odhB – Dihydrolipoyllysine-residue succinyltransferase component of 2-oxoglutarate dehydrogenase complex in Staphylococcus aureus [Q2FYM2]

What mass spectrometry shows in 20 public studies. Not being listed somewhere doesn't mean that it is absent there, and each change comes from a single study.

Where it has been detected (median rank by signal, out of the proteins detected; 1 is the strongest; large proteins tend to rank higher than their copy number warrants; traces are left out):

  cultured cells [#270 of 1300 (18 studies, middle half 100 to 440)]

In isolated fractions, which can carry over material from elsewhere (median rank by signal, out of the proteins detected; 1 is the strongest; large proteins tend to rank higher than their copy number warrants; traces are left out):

  cultured cells, culture medium [#110 of 590 (1 study)]
  cultured cells, cell surface [#170 of 660 (2 studies)]

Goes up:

  pooled human serum (2 h) vs RPMI 1640 medium (2 h) — Staphylococcus aureus strain BPH2819 cultured cells — 1.9-fold (n=6)
  ciprofloxacin-resistant vs ciprofloxacin-sensitive strain, both in TSB medium — ciprofloxacin-resistant Staphylococcus aureus (strain NCTC 8325 background) vs ciprofloxacin-sensitive Staphylococcus aureus (strain NCTC 8325 background) — 3.6-fold (n=3)
  monensin-resistant mutant 1 vs susceptible parent strain — Staphylococcus aureus USA300 JE2 strains grown in Mueller-Hinton broth — 1.4-fold (n=2)
  6 h vs 3 h of growth — cells of Staphylococcus aureus USA300 LAC grown in TSB — 2.8-fold (n=4)
  16 h vs 3 h of growth — cells of Staphylococcus aureus USA300 LAC grown in TSB — 4.3-fold (n=4)
  16 h vs 3 h of growth — secreted proteins from Staphylococcus aureus USA300 LAC cultures grown in TSB — 2.7-fold (n=4)
  growth on bovine serum vs growth on BHI — Staphylococcus aureus JE2 (MRSA) cultures grown on agar — 1.6-fold (n=5)
  growth in milk vs growth on BHI — Staphylococcus aureus JE2 (MRSA) cultures grown on agar — 2-fold (n=5)

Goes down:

  A549 cell infection environment vs TSB medium — ciprofloxacin-resistant Staphylococcus aureus (strain NCTC 8325 background) — 2-fold (n=3)
  500 µM 2,2-dipyridyl (6 h) vs untreated — Staphylococcus aureus USA300 LAC wild-type cells grown in TSB — 6.9-fold (n=3)
  TiO2 nanotube surface vs plain 3D-printed titanium surface — Staphylococcus aureus NCTC 8325 bacteria adhered to 3D-printed Ti-6Al-4V ELI surfaces for 8 h — 1.9-fold (n=3)